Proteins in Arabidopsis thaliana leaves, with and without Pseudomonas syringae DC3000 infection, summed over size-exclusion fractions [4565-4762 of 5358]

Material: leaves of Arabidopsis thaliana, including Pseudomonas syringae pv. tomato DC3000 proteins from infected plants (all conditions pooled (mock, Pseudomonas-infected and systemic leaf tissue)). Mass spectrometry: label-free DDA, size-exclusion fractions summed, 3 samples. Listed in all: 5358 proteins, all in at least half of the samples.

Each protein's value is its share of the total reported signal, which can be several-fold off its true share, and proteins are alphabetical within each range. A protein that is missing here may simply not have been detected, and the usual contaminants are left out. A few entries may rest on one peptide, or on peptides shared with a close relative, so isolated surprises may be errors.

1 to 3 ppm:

| Symbol | Protein name | Matched species |
| --- | --- | --- |
| ABCG22 | ABC-2 type transporter family protein | Arabidopsis thaliana |
| AE7 | Protein AE7 | Arabidopsis thaliana |
| AHL | 3',5'-bisphosphate nucleotidase AHL | Arabidopsis thaliana |
| AHP5 | Histidine-containing phosphotransfer protein 5 | Arabidopsis thaliana |
| ALKBH1A | DNA N(6)-methyladenine demethylase ALKBH1A | Arabidopsis thaliana |
| ARP2 | Actin-related protein 2 | Arabidopsis thaliana |
| At1g03760 | Prefoldin chaperone subunit family protein | Arabidopsis thaliana |
| At1g04290 | F19P19.27 protein | Arabidopsis thaliana |
| At1g23750 | F5O8.30 protein | Arabidopsis thaliana |
| At1g47840 | Hexokinase-like 1 protein | Arabidopsis thaliana |
| At1g56220 | Dormancy-associated protein homolog 3 | Arabidopsis thaliana |
| At1g69510 | cAMP-regulated phosphoprotein 19-related protein | Arabidopsis thaliana |
| At1g70420 | At1g70420/F17O7_4 | Arabidopsis thaliana |
| At1g72230 | At1g72230/T9N14_17 | Arabidopsis thaliana |
| At2g20010 | Gls protein (DUF810) | Arabidopsis thaliana |
| At2g21590 | Probable glucose-1-phosphate adenylyltransferase large subunit, chloroplastic | Arabidopsis thaliana |
| At3g01400 | ARM repeat superfamily protein | Arabidopsis thaliana |
| At3g15640 | Rubredoxin-like superfamily protein | Arabidopsis thaliana |
| At3g28460 | Methyltransferase | Arabidopsis thaliana |
| At3g52390 | At3g52390 | Arabidopsis thaliana |
| At3g61400 | 1-aminocyclopropane-1-carboxylate oxidase homolog 8 | Arabidopsis thaliana |
| At4g03115 | Mitochondrial substrate carrier family protein | Arabidopsis thaliana |
| AT4G12840.1 | At4g12840 | Arabidopsis thaliana |
| At4g13400 | 2-oxoglutarate (2OG) and Fe(II)-dependent oxygenase superfamily protein | Arabidopsis thaliana |
| At4g24930 | Thylakoid lumenal 17.9 kDa protein, chloroplastic | Arabidopsis thaliana |
| At4g25290 | DNA photolyase | Arabidopsis thaliana |
| At4g31810 | Small ribosomal subunit protein mS47 | Arabidopsis thaliana |
| At4g33940 | ARM repeat superfamily protein | Arabidopsis thaliana |
| At4g38090 | At4g38090 | Arabidopsis thaliana |
| At5g01750 | Protein LURP-one-related 15 | Arabidopsis thaliana |
| At5g03610 | GDSL esterase/lipase At5g03610 | Arabidopsis thaliana |
| At5g10900 | Serine/threonine-protein phosphatase 7 inactive homolog | Arabidopsis thaliana |
| At5g59670 | Receptor-like protein kinase At5g59670 | Arabidopsis thaliana |
| ATC401 | Pentatricopeptide repeat-containing protein At5g21222 | Arabidopsis thaliana |
| A_TM018A10.12 | TRAF-like family protein | Arabidopsis thaliana |
| BGLU25 | Probable inactive beta-glucosidase 25 | Arabidopsis thaliana |
| BHLH3 | Transcription factor bHLH3 | Arabidopsis thaliana |
| BRR2C | RNA helicase | Arabidopsis thaliana |
| CER7 | Protein ECERIFERUM 7 | Arabidopsis thaliana |
| CKA3 | Casein kinase II subunit alpha-3 | Arabidopsis thaliana |
| CKL1 | Casein kinase 1-like protein 1 | Arabidopsis thaliana |
| CNX2 | GTP 3',8-cyclase, mitochondrial | Arabidopsis thaliana |
| coaD | Phosphopantetheine adenylyltransferase | Pseudomonas syringae |
| CPNA2 | TCP-1/cpn60 chaperonin family protein | Arabidopsis thaliana |
| CRD1 | magnesium-protoporphyrin IX monomethyl ester (oxidative) cyclase | Arabidopsis thaliana |
| CTEXP | Kinase family with ARM repeat domain-containing protein | Arabidopsis thaliana |
| CURT1B | Protein CURVATURE THYLAKOID 1B, chloroplastic | Arabidopsis thaliana |
| CYTB5-D | Cytochrome B5 isoform D | Arabidopsis thaliana |
| dcd | dCTP deaminase | Pseudomonas syringae |
| EML | Embryogenesis-like protein | Arabidopsis thaliana |
| ettA | Energy-dependent translational throttle protein EttA | Pseudomonas syringae |
| EXPA6 | Expansin-A6 | Arabidopsis thaliana |
| F26K9_270 | Small nuclear ribonucleoprotein Sm D2 | Arabidopsis thaliana |
| FIP37 | FKBP12-interacting protein of 37 kDa | Arabidopsis thaliana |
| FLA10 | Fasciclin-like arabinogalactan protein 10 | Arabidopsis thaliana |
| flgE-1 | Flagellar hook protein FlgE | Pseudomonas syringae |
| GH3.10 | Indole-3-acetic acid-amido synthetase GH3.10 | Arabidopsis thaliana |
| GLN1-5 | Glutamine synthetase cytosolic isozyme 1-5 | Arabidopsis thaliana |
| glyA1 | Serine hydroxymethyltransferase 1 | Pseudomonas syringae |
| GSTU1 | Glutathione S-transferase U1 | Arabidopsis thaliana |
| HIPP39 | Heavy metal-associated isoprenylated plant protein 39 | Arabidopsis thaliana |
| HISN5B | Imidazoleglycerol-phosphate dehydratase 2, chloroplastic | Arabidopsis thaliana |
| hutH | Histidine ammonia-lyase | Pseudomonas syringae |
| ILL2 | IAA-amino acid hydrolase ILR1-like 2 | Arabidopsis thaliana |
| ilvN | Acetolactate synthase small subunit | Pseudomonas syringae |
| IMPA9 | Importin subunit alpha-9 | Arabidopsis thaliana |
| KIN13A | Kinesin-like protein KIN-13A | Arabidopsis thaliana |
| KIN5C | Kinesin-like protein KIN-5C | Arabidopsis thaliana |
| KPHMT2 | 3-methyl-2-oxobutanoate hydroxymethyltransferase 2, mitochondrial | Arabidopsis thaliana |
| LECRKS1 | L-type lectin-domain containing receptor kinase S.1 | Arabidopsis thaliana |
| lpxD | UDP-3-O-acylglucosamine N-acyltransferase | Pseudomonas syringae |
| LSM6B | Sm-like protein LSM36B | Arabidopsis thaliana |
| MAP65-6 | 65-kDa microtubule-associated protein 6 | Arabidopsis thaliana |
| MAP70.2 | Microtubule-associated protein 70-2 | Arabidopsis thaliana |
| MED16 | Mediator of RNA polymerase II transcription subunit 16 | Arabidopsis thaliana |
| MED23 | Mediator of RNA polymerase II transcription subunit 23 | Arabidopsis thaliana |
| MEE50 | ARM repeat superfamily protein | Arabidopsis thaliana |
| MES17 | Methylesterase 17 | Arabidopsis thaliana |
| metQ-1 | D-methionine-binding lipoprotein MetQ | Pseudomonas syringae |
| MIK2 | MDIS1-interacting receptor like kinase 2 | Arabidopsis thaliana |
| minD | Septum site-determining protein MinD | Pseudomonas syringae |
| MKP11.12 | Protein prenylyltransferase superfamily protein | Arabidopsis thaliana |
| MQM1.14 | At5g23590 | Arabidopsis thaliana |
| MSBP1 | Membrane steroid-binding protein 1 | Arabidopsis thaliana |
| MSL5 | Mechanosensitive ion channel protein | Arabidopsis thaliana |
| MSL6 | Mechanosensitive ion channel protein 6 | Arabidopsis thaliana |
| MTG13.11 | Low-density receptor-like protein | Arabidopsis thaliana |
| MTN2 | Phosphorylase superfamily protein | Arabidopsis thaliana |
| NADP-ME1 | Malic enzyme | Arabidopsis thaliana |
| nfuA | Fe/S biogenesis protein NfuA | Pseudomonas syringae |
| NMNAT | Nicotinamide/nicotinic acid mononucleotide adenylyltransferase | Arabidopsis thaliana |
| pal | Peptidoglycan-associated lipoprotein | Pseudomonas syringae |
| PAP29 | Probable inactive purple acid phosphatase 29 | Arabidopsis thaliana |
| PDE331 | Expressed protein | Arabidopsis thaliana |
| PDF2.2 | Defensin-like protein 2 | Arabidopsis thaliana |
| phbA-2 | Acetyl-CoA acetyltransferase | Pseudomonas syringae |
| PICALM1B | ENTH/ANTH/VHS superfamily protein | Arabidopsis thaliana |
| PIP1-5 | Probable aquaporin PIP1-5 | Arabidopsis thaliana |
| PME51 | Probable pectinesterase/pectinesterase inhibitor 51 | Arabidopsis thaliana |
| PME68 | Probable pectinesterase 68 | Arabidopsis thaliana |
| PRORP3 | Proteinaceous RNase P 3 | Arabidopsis thaliana |
| PSAH2 | Photosystem I reaction center subunit VI-2, chloroplastic | Arabidopsis thaliana |
| PSD | Exportin-T | Arabidopsis thaliana |
| PSPTO_0396 | NADH:flavin oxidoreductase/NADH oxidase family protein | Pseudomonas syringae |
| PSPTO_0927 | Pilin | Pseudomonas syringae |
| PSPTO_1507 | DUF4398 domain-containing protein | Pseudomonas syringae |
| PSPTO_1677 | Dienelactone hydrolase family protein | Pseudomonas syringae |
| PSPTO_2039 | Isochorismatase family protein | Pseudomonas syringae |
| PSPTO_2377 | Secreted protein | Pseudomonas syringae |
| PSPTO_4022 | DUF1456 family protein | Pseudomonas syringae |
| PSPTO_5178 | serine O-acetyltransferase | Pseudomonas syringae |
| PUX5 | Plant UBX domain-containing protein 5 | Arabidopsis thaliana |
| PVA43 | Vesicle-associated protein 4-3 | Arabidopsis thaliana |
| pyrB | Aspartate carbamoyltransferase catalytic subunit | Pseudomonas syringae |
| RD21C | Probable cysteine protease RD21C | Arabidopsis thaliana |
| RFC4 | Replication factor C subunit 4 | Arabidopsis thaliana |
| RPL18AD | Large ribosomal subunit protein eL20w | Arabidopsis thaliana |
| RPL37AB | Large ribosomal subunit protein eL43z | Arabidopsis thaliana |
| RPP1A | Large ribosomal subunit protein P1w | Arabidopsis thaliana |
| SAT2 | Serine acetyltransferase 2 | Arabidopsis thaliana |
| SCL13 | SCARECROW-like 13 | Arabidopsis thaliana |
| SCPL9 | Serine carboxypeptidase-like 9 | Arabidopsis thaliana |
| SDRD | NAD(P)-binding Rossmann-fold superfamily protein | Arabidopsis thaliana |
| SEC23E | Protein transport protein SEC23 E | Arabidopsis thaliana |
| speD | S-adenosylmethionine decarboxylase proenzyme | Pseudomonas syringae |
| SPS3 | Solanesyl diphosphate synthase 3, chloroplastic/mitochondrial | Arabidopsis thaliana |
| SUVH9 | Histone-lysine N-methyltransferase family member SUVH9 | Arabidopsis thaliana |
| terB | Tellurium resistance protein TerB | Pseudomonas syringae |
| TET8 | Tetraspanin-8 | Arabidopsis thaliana |
| TFCC | Tubulin-folding cofactor C | Arabidopsis thaliana |
| THO6 | THO complex subunit 6 | Arabidopsis thaliana |
| TOC34 | Translocase of chloroplast 34, chloroplastic | Arabidopsis thaliana |
| TPR8 | Tetratricopeptide repeat (TPR)-like superfamily protein | Arabidopsis thaliana |
| UBC14 | Ubiquitin-conjugating enzyme E2 14 | Arabidopsis thaliana |
| UBP26 | Ubiquitin carboxyl-terminal hydrolase 26 | Arabidopsis thaliana |
| VPS18 | Vacuolar sorting protein 18 | Arabidopsis thaliana |
| WDL5 | Protein WVD2-like 5 | Arabidopsis thaliana |
| XCT | Protein XAP5 CIRCADIAN TIMEKEEPER | Arabidopsis thaliana |
| XTH22 | Xyloglucan endotransglucosylase/hydrolase protein 22 | Arabidopsis thaliana |
| YLS8 | Thioredoxin-like protein YLS8 | Arabidopsis thaliana |
| zwf-2 | Glucose-6-phosphate 1-dehydrogenase | Pseudomonas syringae |

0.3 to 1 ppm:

| Symbol | Description | Matched species |
| --- | --- | --- |
| 2ODDC23.2 | Homoarginine-6-hydroxylase 2-ODD-C23.2 | Arabidopsis thaliana |
| 3MMP | Metalloendoproteinase 3-MMP | Arabidopsis thaliana |
| AP22.66 | AT4g36960/C7A10_400 | Arabidopsis thaliana |
| At1g30300 | At1g30300 | Arabidopsis thaliana |
| At1g33040 | Nascent polypeptide-associated complex subunit alpha-like protein 5 | Arabidopsis thaliana |
| At1g53080 | Lectin-like protein At1g53080 | Arabidopsis thaliana |
| At1g73170 | P-loop containing nucleoside triphosphate hydrolases superfamily protein | Arabidopsis thaliana |
| At2g22650 | FAD-dependent oxidoreductase family protein | Arabidopsis thaliana |
| At2g41040 | Uncharacterized methyltransferase At2g41040, chloroplastic | Arabidopsis thaliana |
| At3g15160 | AP-5 complex subunit zeta-1 | Arabidopsis thaliana |
| At3g18230 | At3g18230 | Arabidopsis thaliana |
| At3g20720 | Amino-terminal region of chorein | Arabidopsis thaliana |
| At3g22220 | HAT transposon superfamily | Arabidopsis thaliana |
| At3g29680 | BAHD acyltransferase At3g29680 | Arabidopsis thaliana |
| At3g46220 | E3 UFM1-protein ligase-like protein | Arabidopsis thaliana |
| At3g47010 | Glycosyl hydrolase family protein | Arabidopsis thaliana |
| At3g51130 | PHAF1 protein At3g51130 | Arabidopsis thaliana |
| At3g61260 | Uncharacterized protein At3g61260 | Arabidopsis thaliana |
| At5g02560 | Probable histone H2A.4 | Arabidopsis thaliana |
| At5g15980 | Small ribosomal subunit protein mS81 (rPPR8) | Arabidopsis thaliana |
| At5g38940 | Germin-like protein subfamily 1 member 11 | Arabidopsis thaliana |
| B'ALPHA | Serine/threonine protein phosphatase 2A 57 kDa regulatory subunit B' alpha isoform | Arabidopsis thaliana |
| BOLA1 | Protein BOLA1, chloroplastic | Arabidopsis thaliana |
| CLB | Calcium-dependent lipid-binding protein | Arabidopsis thaliana |
| DRT111 | DNA-damage-repair/toleration protein 111 | Arabidopsis thaliana |
| ENGB-2 | AT5g11480/F15N18_70 | Arabidopsis thaliana |
| ERD10 | Dehydrin family protein | Arabidopsis thaliana |
| F14K14.16 | F24J5.3 | Arabidopsis thaliana |
| FYPP3 | Phytochrome-associated serine/threonine-protein phosphatase 3 | Arabidopsis thaliana |
| glyS | Glycine--tRNA ligase beta subunit | Pseudomonas syringae |
| GNAT3 | GCN5-related N-acetyltransferase 3, chloroplastic | Arabidopsis thaliana |
| GTL1 | Trihelix transcription factor GTL1 | Arabidopsis thaliana |
| MCI2.1 | P-loop containing nucleoside triphosphate hydrolases superfamily protein | Arabidopsis thaliana |
| MOS6 | ARM repeat superfamily protein | Arabidopsis thaliana |
| MPK2 | Mitogen-activated protein kinase 2 | Arabidopsis thaliana |
| MXK3.5 | Programmed cell death 2 C-terminal domain-containing protein | Arabidopsis thaliana |
| NOP2C | rRNA (cytosine-C(5))-methyltransferase NOP2C | Arabidopsis thaliana |
| NUP88 | Nuclear pore complex protein NUP88 | Arabidopsis thaliana |
| PDC1 | Pyruvate decarboxylase 1 | Arabidopsis thaliana |
| PSPTO_1134 | Amino acid ABC transporter, periplasmic amino acid-binding protein | Pseudomonas syringae |
| PSPTO_1779 | Glutamate-pyruvate aminotransferase AlaA | Pseudomonas syringae |
| PSPTO_2779 | Endoribonuclease L-PSP family protein | Pseudomonas syringae |
| PSPTO_5317 | Antioxidant, AhpC/Tsa family | Pseudomonas syringae |
| PUX8 | Plant UBX domain-containing protein 8 | Arabidopsis thaliana |
| RLP29 | Receptor like protein 29 | Arabidopsis thaliana |
| RPS9M | Small ribosomal subunit protein uS9m | Arabidopsis thaliana |
| SCPL45 | Serine carboxypeptidase-like 45 | Arabidopsis thaliana |
| SKIP16 | SKP1/ASK-interacting protein 16 | Arabidopsis thaliana |
| SUO | Protein SUO | Arabidopsis thaliana |
| tgt | Queuine tRNA-ribosyltransferase | Pseudomonas syringae |
| thiG | Thiazole synthase | Pseudomonas syringae |
| TOL5 | TOM1-like protein 5 | Arabidopsis thaliana |
| UBC30 | Ubiquitin-conjugating enzyme E2 30 | Arabidopsis thaliana |
| UGT72E1 | UDP-glycosyltransferase 72E1 | Arabidopsis thaliana |
| URT1 | UTP:RNA uridylyltransferase 1 | Arabidopsis thaliana |
| VPS35B | Vacuolar protein sorting-associated protein 35B | Arabidopsis thaliana |
| XI-A | Myosin-7 | Arabidopsis thaliana |